LOC106565459 – Heterogeneous nuclear ribonucleoprotein A1-like isoform X1, Salmo salar

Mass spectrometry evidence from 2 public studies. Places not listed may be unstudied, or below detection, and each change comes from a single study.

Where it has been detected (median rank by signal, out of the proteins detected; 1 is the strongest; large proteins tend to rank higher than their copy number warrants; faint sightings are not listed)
• cerebellum | #610 of 9300 (1 study)
• pituitary gland | #920 of 9400 (1 study)
• optic tectum | #1300 of 9400 (1 study)
• telencephalon | #1600 of 9700 (1 study)
• skin mucus | #550 of 860 (1 study)
• medulla oblongata | #1800 of 9100 (1 study)